**Cyp6a8 (Cytochrome P450 6a8) in Drosophila melanogaster**

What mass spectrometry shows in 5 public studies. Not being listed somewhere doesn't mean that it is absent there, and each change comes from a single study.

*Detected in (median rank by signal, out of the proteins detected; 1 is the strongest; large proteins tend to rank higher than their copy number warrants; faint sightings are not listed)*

• larva [no. 890 of 5100 (2 studies, 280 to 1500)]
• prepupa [no. 1400 of 6900 (1 study)]
• head [no. 3100 of 5800 (2 studies, 2000 to 4200)]

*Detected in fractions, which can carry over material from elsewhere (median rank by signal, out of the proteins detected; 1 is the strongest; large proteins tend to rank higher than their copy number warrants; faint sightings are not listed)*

• L2-4 cells, chromatin [no. 560 of 3400 (1 study)]

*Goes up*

• whole third instar Drosophila melanogaster larvae; heterozygous atg2 mutation vs mtDNA mutator alone: 1.7-fold (n=4)
• whole third instar Drosophila melanogaster larvae; heterozygous dilp1 mutation vs mtDNA mutator alone: 2-fold (n=4)
• whole third instar Drosophila melanogaster larvae; heterozygous tim14 mutation vs mtDNA mutator alone: 1.8-fold (n=4)

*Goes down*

• whole third instar Drosophila melanogaster larvae; POLγ exonuclease-deficient mtDNA mutator vs tamas wild-type control: 2.7-fold (n=4)